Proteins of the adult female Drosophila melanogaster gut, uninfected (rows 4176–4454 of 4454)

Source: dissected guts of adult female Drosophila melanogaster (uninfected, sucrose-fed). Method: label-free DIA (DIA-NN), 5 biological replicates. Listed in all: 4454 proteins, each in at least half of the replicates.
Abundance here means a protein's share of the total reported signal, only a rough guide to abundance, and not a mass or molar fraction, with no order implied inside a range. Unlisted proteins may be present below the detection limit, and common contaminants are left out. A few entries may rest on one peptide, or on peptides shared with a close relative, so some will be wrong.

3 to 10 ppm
{"symbol": 24639695, "name": "Uncharacterized protein"}
{"symbol": "62D9.a", "name": "GH16463p"}
{"symbol": "abitram", "name": "Protein Abitram"}
{"symbol": "Acbp8", "name": "LD35087p"}
{"symbol": "ACXD", "name": "Adenylate cyclase"}
{"symbol": "Alg14", "name": "ALG14, UDP-N-acetylglucosaminyltransferase subunit"}
{"symbol": "Als2", "name": "Alsin homolog"}
{"symbol": "anox", "name": "Acyl-CoA-binding domain-containing protein 6"}
{"symbol": "Argk2", "name": "Arginine kinase"}
{"symbol": "Asph", "name": "Aspartyl beta-hydroxylase, isoform L"}
{"symbol": "Asun", "name": "Protein asunder"}
{"symbol": "Atat", "name": "Alpha-tubulin N-acetyltransferase 1"}
{"symbol": "Atg16", "name": "Autophagy-related 16, isoform F"}
{"symbol": "Atg3", "name": "Autophagy-related 3"}
{"symbol": "Bbd", "name": "Uncharacterized protein, isoform A"}
{"symbol": "beag", "name": "Beag"}
{"symbol": "bnb", "name": "Protein bangles and beads"}
{"symbol": "bru2", "name": "Bruno 2, isoform E"}
{"symbol": "CanB2", "name": "Calcineurin subunit B type 2"}
{"symbol": "Ccz1", "name": "Vacuolar fusion protein CCZ1 homolog"}
{"symbol": "CG14318", "name": "Uncharacterized protein, isoform C"}
{"symbol": "CG15785", "name": "Uncharacterized protein, isoform C"}
{"symbol": "CG33090", "name": "Non-lysosomal glucosylceramidase"}
{"symbol": "CG33331", "name": "Phosphatidate cytidylyltransferase, mitochondrial"}
{"symbol": "CG3434", "name": "Queuine tRNA-ribosyltransferase accessory subunit 2"}
{"symbol": "CG3558", "name": "FHIP family protein CG3558"}
{"symbol": "CG3641", "name": "FI01402p"}
{"symbol": "CG7477", "name": "RE59232p"}
{"symbol": "CG7860", "name": "Probable isoaspartyl peptidase/L-asparaginase CG7860"}
{"symbol": "CG8005", "name": "Probable deoxyhypusine synthase"}
{"symbol": "CHKov2", "name": "CHK domain ov2"}
{"symbol": "Chs2", "name": "Chitin synthase"}
{"symbol": "Cht8", "name": "Chitinase 8"}
{"symbol": "Cog1", "name": "Conserved oligomeric Golgi complex subunit 1"}
{"symbol": "Cog3", "name": "Conserved oligomeric Golgi complex subunit 3"}
{"symbol": "Cpr64Ad", "name": "Cuticular protein 64Ad"}
{"symbol": "Cpsf5", "name": "Cleavage and polyadenylation specificity factor subunit 5"}
{"symbol": "crim", "name": "UPAR/Ly6 domain-containing protein crim"}
{"symbol": "CT35580", "name": "LD10349p"}
{"symbol": "CT7856", "name": "RE68558p"}
{"symbol": "Cul6", "name": "Cullin 6"}
{"symbol": "Cwc25", "name": "Cwc25"}
{"symbol": "Cyp305a1", "name": "Probable cytochrome P450 305a1"}
{"symbol": "Cypl", "name": "Peptidyl-prolyl cis-trans isomerase"}
{"symbol": "Dbp21E2", "name": "DEAD box protein 21E2"}
{"symbol": "DCP1", "name": "Decapping protein 1, isoform A"}
{"symbol": "Dlc90F", "name": "Dynein light chain Tctex-type"}
{"symbol": "Dmel\\CG10581", "name": "IP06402p"}
{"symbol": "Dmel\\CG10600", "name": "Uncharacterized protein, isoform B"}
{"symbol": "Dmel\\CG1172", "name": "RE42193p"}
{"symbol": "Dmel\\CG12177", "name": "RE18811p"}
{"symbol": "Dmel\\CG13124", "name": "LP20791p"}
{"symbol": "Dmel\\CG13295", "name": "RE27477p"}
{"symbol": "Dmel\\CG13390", "name": "Mitochondrial ribosome-associated GTPase 2"}
{"symbol": "Dmel\\CG13667", "name": "NADPH-dependent diflavin oxidoreductase 1"}
{"symbol": "Dmel\\CG14572", "name": "RE29678p"}
{"symbol": "Dmel\\CG15155", "name": "Uncharacterized protein, isoform A"}
{"symbol": "Dmel\\CG15747", "name": "FI21110p1"}
{"symbol": "Dmel\\CG18744", "name": "Arrestin_C domain-containing protein"}
{"symbol": "Dmel\\CG2794", "name": "PfkB domain-containing protein"}
{"symbol": "Dmel\\CG30195", "name": "GEO07239p1"}
{"symbol": "Dmel\\CG30197", "name": "GEO08105p1"}
{"symbol": "Dmel\\CG3040", "name": "GM01152p"}
{"symbol": "Dmel\\CG31140", "name": "Diacylglycerol kinase"}
{"symbol": "Dmel\\CG3358", "name": "Deoxyribonuclease TATDN1"}
{"symbol": "Dmel\\CG34284", "name": "HDC14388"}
{"symbol": "Dmel\\CG3589", "name": "Peroxisomal leader peptide-processing protease"}
{"symbol": "Dmel\\CG42329", "name": "NRF domain-containing protein"}
{"symbol": "Dmel\\CG42488", "name": "Transmembrane protein 141"}
{"symbol": "Dmel\\CG43736", "name": "Uncharacterized protein, isoform I"}
{"symbol": "Dmel\\CG4610", "name": "Protein MTO1 homolog, mitochondrial"}
{"symbol": "Dmel\\CG5646", "name": "SD08189p"}
{"symbol": "Dmel\\CG6041", "name": "LP11750p"}
{"symbol": "Dmel\\CG6833", "name": "RNA exonuclease 4"}
{"symbol": "Dmel\\CG6839", "name": "DNA/RNA non-specific endonuclease domain-containing protein"}
{"symbol": "Dmel\\CG7139", "name": "Smr domain-containing protein"}
{"symbol": "Dmel\\CG7518", "name": "Uncharacterized protein, isoform H"}
{"symbol": "Dmel\\CG7781", "name": "Protein quiver"}
{"symbol": "Dmel\\CG8311", "name": "Dolichol kinase"}
{"symbol": "Dmel\\CG8892", "name": "UBX domain-containing protein 7"}
{"symbol": "Dmel\\CG9702", "name": "Uncharacterized protein, isoform A"}
{"symbol": "Dm_2L:23546", "name": "Uncharacterized protein, isoform E"}
{"symbol": "dock", "name": "SH2/SH3 adapter protein dreadlocks"}
{"symbol": "Dredd", "name": "Caspase-8"}
{"symbol": "Dus2", "name": "Dihydrouridine synthase 2, isoform A"}
{"symbol": "Eato", "name": "Engulfment ABC transporter in the ovary, isoform B"}
{"symbol": "Evi5", "name": "Ecotropic viral integration site 5 ortholog"}
{"symbol": "ewg", "name": "DNA-binding protein Ewg"}
{"symbol": "FBpp0074674", "name": "FI21813p1"}
{"symbol": "fon", "name": "Fondue, isoform B"}
{"symbol": "Fpgs", "name": "Folylpolyglutamate synthase"}
{"symbol": "fz2", "name": "Frizzled-2"}
{"symbol": "GalT4", "name": "LD29807p"}
{"symbol": "GatB", "name": "Glutamyl-tRNA(Gln) amidotransferase subunit B, mitochondrial"}
{"symbol": "gfzf", "name": "GST-containing FLYWCH zinc-finger protein"}
{"symbol": "Gns", "name": "SD21168p"}
{"symbol": "hep", "name": "Dual specificity mitogen-activated protein kinase kinase hemipterous"}
{"symbol": "Herp", "name": "Homocysteine-induced endoplasmic reticulum protein, isoform A"}
{"symbol": "Idgf5", "name": "Chitinase-like protein Idgf5"}
{"symbol": "Idi", "name": "Isopentenyl-diphosphate Delta-isomerase"}
{"symbol": "Idua", "name": "Alpha-L-iduronidase"}
{"symbol": "Impbeta11", "name": "Importin beta11"}
{"symbol": "IntS1", "name": "Integrator complex subunit 1"}
{"symbol": "IscU", "name": "Iron-sulfur cluster assembly enzyme IscU"}
{"symbol": "JMJD6", "name": "Bifunctional arginine demethylase and lysyl-hydroxylase JMJD6"}
{"symbol": "l(2)10685", "name": "NOL1/NOP2/Sun domain family member 4"}
{"symbol": "mdy", "name": "O-acyltransferase"}
{"symbol": "MED17", "name": "Mediator of RNA polymerase II transcription subunit 17"}
{"symbol": "MED23", "name": "Mediator of RNA polymerase II transcription subunit 23"}
{"symbol": "mEFTu2", "name": "Elongation factor Tu, mitochondrial"}
{"symbol": "MEP-1", "name": "MEP-1, isoform A"}
{"symbol": "MICU1", "name": "Calcium uptake protein 1 homolog, mitochondrial"}
{"symbol": "mim", "name": "Missing-in-metastasis, isoform F"}
{"symbol": "mRNA-cap", "name": "mRNA-capping enzyme"}
{"symbol": "mthl10", "name": "Probable G-protein coupled receptor Mth-like 10"}
{"symbol": "Myd88", "name": "LD20892p"}
{"symbol": "Naa60", "name": "N-alpha-acetyltransferase 60"}
{"symbol": "NdufA3", "name": "NADH dehydrogenase [ubiquinone] 1 alpha subcomplex subunit 3"}
{"symbol": "NELF-B", "name": "Negative elongation factor B"}
{"symbol": "Npc1a", "name": "Niemann-Pick type C-1a, isoform A"}
{"symbol": "Ntan1", "name": "N-terminal amidohydrolase 1, isoform C"}
{"symbol": "or", "name": "Adaptor protein complex AP-3 small chain sigma3"}
{"symbol": "Ostm1", "name": "GH26007p"}
{"symbol": "P5cr", "name": "Pyrroline-5-carboxylate reductase"}
{"symbol": "PAN2", "name": "PAN2-PAN3 deadenylation complex catalytic subunit PAN2"}
{"symbol": "Patj", "name": "Patj homolog"}
{"symbol": "Pde8", "name": "High affinity cAMP-specific and IBMX-insensitive 3',5'-cyclic phosphodiesterase 8"}
{"symbol": "Pex10", "name": "RING-type E3 ubiquitin transferase"}
{"symbol": "Pfdn4", "name": "Probable prefoldin subunit 4"}
{"symbol": "Pgant3", "name": "Polypeptide N-acetylgalactosaminyltransferase 3"}
{"symbol": "PGS1", "name": "CDP-diacylglycerol--glycerol-3-phosphate 3-phosphatidyltransferase"}
{"symbol": "Phm", "name": "Peptidylglycine alpha-hydroxylating monooxygenase"}
{"symbol": "Pi3K92E", "name": "PI-3 kinase"}
{"symbol": "PIG-M", "name": "GPI mannosyltransferase 1"}
{"symbol": "pk", "name": "Protein prickle"}
{"symbol": "Pldn", "name": "Biogenesis of lysosome-related organelles complex 1 subunit 6"}
{"symbol": "Plp", "name": "Pericentrin-like protein, isoform F"}
{"symbol": "ppl", "name": "Glycine cleavage system H protein, mitochondrial"}
{"symbol": "PR72", "name": "MIP22305p"}
{"symbol": "PRAS40", "name": "LOBE"}
{"symbol": "Rab3GAP1", "name": "Rab3 GTPase-activating protein catalytic subunit"}
{"symbol": "Rcd1", "name": "Reduction in Cnn dots 1, isoform E"}
{"symbol": "REPTOR-BP", "name": "REPTOR-binding partner"}
{"symbol": "Rgp1", "name": "Uncharacterized protein, isoform D"}
{"symbol": "RhoGAP16F", "name": "Rho GTPase activating protein at 16F, isoform E"}
{"symbol": "RhoGAP19D", "name": "Rho GTPase activating protein at 19D, isoform D"}
{"symbol": "rogdi", "name": "Protein rogdi"}
{"symbol": "SA1", "name": "LD34181p"}
{"symbol": "SecS", "name": "O-phosphoseryl-tRNA(Sec) selenium transferase"}
{"symbol": "Shark", "name": "Tyrosine-protein kinase Shark"}
{"symbol": "SIDL", "name": "Trafficking protein particle complex subunit 10"}
{"symbol": "Sirt2", "name": "NAD-dependent protein deacetylase Sirt2"}
{"symbol": "sle", "name": "Protein slender lobes"}
{"symbol": "Slmap", "name": "Sarcolemmal membrane-associated protein"}
{"symbol": "sno", "name": "Protein strawberry notch"}
{"symbol": "snu", "name": "Snustorr, isoform A"}
{"symbol": "spas", "name": "Spastin"}
{"symbol": "Spn42Dd", "name": "Serine protease inhibitor 42Dd"}
{"symbol": "spoon", "name": "RE73736p"}
{"symbol": "Sras", "name": "CAAX prenyl protease 2"}
{"symbol": "SREBP", "name": "LP12374p"}
{"symbol": "Sry-delta", "name": "Serendipity locus protein delta"}
{"symbol": "sud1", "name": "Prolyl 3-hydroxylase sudestada1"}
{"symbol": "Sugb", "name": "Sugar baby, isoform C"}
{"symbol": "sxc", "name": "Protein O-GlcNAc transferase"}
{"symbol": "Taf9", "name": "Transcription initiation factor TFIID subunit 9"}
{"symbol": "Targ1", "name": "ADP-ribose glycohydrolase OARD1"}
{"symbol": "thoc7", "name": "THO complex protein 7"}
{"symbol": "Tmf", "name": "FI19713p1"}
{"symbol": "Tomosyn", "name": "Tomosyn, isoform C"}
{"symbol": "Ugt36E1", "name": "UDP-glucuronosyltransferase"}
{"symbol": "Usp8", "name": "Ubiquitin carboxyl-terminal hydrolase"}
{"symbol": "vito", "name": "Nucleolar protein 12"}
{"symbol": "Vps25", "name": "Vacuolar protein-sorting-associated protein 25"}
{"symbol": "Vps51", "name": "Vacuolar protein sorting-associated protein 51 homolog"}
{"symbol": "Wdr59", "name": "GATOR2 complex protein Wdr59"}
{"symbol": "Wdr62", "name": "WD repeat domain 62, isoform G"}
{"symbol": "Yod1", "name": "Ubiquitin thioesterase Otu1"}
{"symbol": "Zif", "name": "LD25151p"}
{"symbol": "Zw10", "name": "Centromere/kinetochore protein zw10"}

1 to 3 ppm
{"gene": "Adgf-C", "protein_name": "Adenosine deaminase"}
{"gene": "alpha-Man-Ib", "protein_name": "alpha-1,2-Mannosidase"}
{"gene": "anon-WO0140519.52", "protein_name": "LD28380p"}
{"gene": "ArgRS-m", "protein_name": "Arginine--tRNA ligase"}
{"gene": "Atg7", "protein_name": "Ubiquitin-like modifier-activating enzyme ATG7"}
{"gene": "Bap170", "protein_name": "Brahma associated protein 170kD"}
{"gene": "BcDNA:GH03108", "protein_name": "DnaJ homolog subfamily C member 21"}
{"gene": "BcDNA:RE11532", "protein_name": "RE11532p"}
{"gene": "Bem46", "protein_name": "Bem46"}
{"gene": "CG13812", "protein_name": "Uncharacterized protein, isoform C"}
{"gene": "CG1657", "protein_name": "Receptor-mediated endocytosis protein 6 homolog"}
{"gene": "CG32486", "protein_name": "Zinc finger TRAF-type-containing protein 1 homolog"}
{"gene": "CG33124-PB", "protein_name": "Sodium-coupled monocarboxylate transporter 1"}
{"gene": "CG3857", "protein_name": "Protein SMG9"}
{"gene": "CG5233", "protein_name": "Peptidase S1 domain-containing protein"}
{"gene": "CG5645", "protein_name": "Protein KRI1 homolog"}
{"gene": "CG6645", "protein_name": "Uncharacterized protein"}
{"gene": "CG9630", "protein_name": "Probable ATP-dependent RNA helicase DDX55 homolog"}
{"gene": "chico", "protein_name": "Insulin receptor substrate 1"}
{"gene": "Chsy", "protein_name": "Hexosyltransferase"}
{"gene": "Cyp4ac2", "protein_name": "Probable cytochrome P450 4ac2"}
{"gene": "Cyp4s3", "protein_name": "Probable cytochrome P450 4s3"}
{"gene": "D19A", "protein_name": "D19A"}
{"gene": "dgt1", "protein_name": "KAT8 regulatory NSL complex subunit 2"}
{"gene": "Dmel\\CG10383", "protein_name": "LD21810p"}
{"gene": "Dmel\\CG10734", "protein_name": "IP11711p"}
{"gene": "Dmel\\CG10809", "protein_name": "Ankyrin repeat domain-containing protein 54"}
{"gene": "Dmel\\CG1142", "protein_name": "RE53401p"}
{"gene": "Dmel\\CG11601", "protein_name": "AT02829p"}
{"gene": "Dmel\\CG17883", "protein_name": "RE60063p"}
{"gene": "Dmel\\CG17919", "protein_name": "GH14494p"}
{"gene": "Dmel\\CG17999", "protein_name": "GH16244p"}
{"gene": "Dmel\\CG1965", "protein_name": "LD29489p"}
{"gene": "Dmel\\CG2921", "protein_name": "Sugar phosphate phosphatase"}
{"gene": "Dmel\\CG34117", "protein_name": "Protein FMC1 homolog"}
{"gene": "Dmel\\CG3520", "protein_name": "FI21439p1"}
{"gene": "Dmel\\CG42487", "protein_name": "Uncharacterized protein"}
{"gene": "Dmel\\CG7049", "protein_name": "FGE-sulfatase domain-containing protein"}
{"gene": "Dmel\\CG7889", "protein_name": "FI07229p"}
{"gene": "Dmel\\CG9578", "protein_name": "TIP41-like protein"}
{"gene": "Dnz1", "protein_name": "Palmitoyltransferase"}
{"gene": "Drice", "protein_name": "Caspase drICE"}
{"gene": "Dronc", "protein_name": "Caspase Dronc"}
{"gene": "east", "protein_name": "EG:133E12.4 protein"}
{"gene": "EMSY", "protein_name": "BRCA2-interacting transcriptional repressor EMSY"}
{"gene": "Etl1", "protein_name": "SWI/SNF-related matrix-associated actin-dependent regulator of chromatin subfamily A containing DEAD/H box 1 homolog"}
{"gene": "fit", "protein_name": "Female-specific independent of transformer"}
{"gene": "fra", "protein_name": "FI24025p1"}
{"gene": "GAPsec", "protein_name": "TBC1 domain family member 13"}
{"gene": "Golgin84", "protein_name": "Golgin-84"}
{"gene": "Iml1", "protein_name": "GATOR complex protein Iml1"}
{"gene": "jim", "protein_name": "Jim, isoform F"}
{"gene": "Las", "protein_name": "Lipoyl synthase, mitochondrial"}
{"gene": "Lsp1beta/Lsp1gamma", "protein_name": "Larval serum protein 1 beta chain"}
{"gene": "Mcm6", "protein_name": "DNA replication licensing factor Mcm6"}
{"gene": "metro", "protein_name": "Menage a trois, isoform A"}
{"gene": "Mettl5", "protein_name": "rRNA N(6)-adenosine-methyltransferase Mettl5"}
{"gene": "Mpp6", "protein_name": "GEO07784p1"}
{"gene": "mre11", "protein_name": "Double-strand break repair protein"}
{"gene": "mRpL50", "protein_name": "39S ribosomal protein L50, mitochondrial"}
{"gene": "mrt", "protein_name": "Martik, isoform A"}
{"gene": "mt:ATPase6", "protein_name": "ATP synthase subunit a"}
{"gene": "Nep3", "protein_name": "Neprilysin-3"}
{"gene": "ninaC", "protein_name": "Neither inactivation nor afterpotential protein C"}
{"gene": "Nost", "protein_name": "Nostrin, isoform H"}
{"gene": "Not10", "protein_name": "CCR4-NOT transcription complex subunit 10"}
{"gene": "Pdp", "protein_name": "GM14286p"}
{"gene": "Polr3C", "protein_name": "DNA-directed RNA polymerase III subunit RPC3"}
{"gene": "Pop2", "protein_name": "Poly(A)-specific ribonuclease"}
{"gene": "pre-mod(mdg4)-V", "protein_name": "Pre-mod(Mdg4)-V, isoform B"}
{"gene": "ProRS-m", "protein_name": "Proline--tRNA ligase"}
{"gene": "Pu", "protein_name": "GTP cyclohydrolase 1"}
{"gene": "px", "protein_name": "Plexus, isoform A"}
{"gene": "raw", "protein_name": "Raw, isoform A"}
{"gene": "RN-tre", "protein_name": "Related to the N terminus of tre oncogene, isoform A"}
{"gene": "Rpp25", "protein_name": "FI09323p"}
{"gene": "RtGEF", "protein_name": "Rho-type guanine nucleotide exchange factor, isoform F"}
{"gene": "S6kII", "protein_name": "Non-specific serine/threonine protein kinase"}
{"gene": "SerRS-m", "protein_name": "Serine--tRNA ligase"}
{"gene": "Sf3b6", "protein_name": "Splicing factor 3B subunit 6"}
{"gene": "Snapin", "protein_name": "SNAPIN protein homolog"}
{"gene": "Snx21", "protein_name": "LD12265p"}
{"gene": "spin", "protein_name": "Protein spinster"}
{"gene": "Ssu72", "protein_name": "RNA polymerase II subunit A C-terminal domain phosphatase SSU72"}
{"gene": "TH1", "protein_name": "Negative elongation factor D"}
{"gene": "Trc8", "protein_name": "Protein TRC8 homolog"}
{"gene": "Usp12-46", "protein_name": "Ubiquitin carboxyl-terminal hydrolase 12/46 homolog"}
{"gene": "Vps11", "protein_name": "Vacuolar protein sorting-associated protein 11 homolog"}
{"gene": "Vti1a", "protein_name": "LD27967p"}
{"gene": "wls", "protein_name": "Protein wntless"}
{"gene": "yellow-b", "protein_name": "Protein yellow"}
{"gene": "yellow-d", "protein_name": "GH10609p"}

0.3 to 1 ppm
{"gene": "aru", "protein": "Arouser, isoform A"}
{"gene": "ca", "protein": "Claret, isoform A"}
{"gene": "Dmel\\CG15525", "protein": "MIP04834p"}
{"gene": "Dmel\\CG6262", "protein": "Trehalase"}
{"gene": "Glut1", "protein": "Glucose transporter type 1"}
{"gene": "Rlip", "protein": "RalA-binding protein 1"}
{"gene": "Smg6", "protein": "GH14566p"}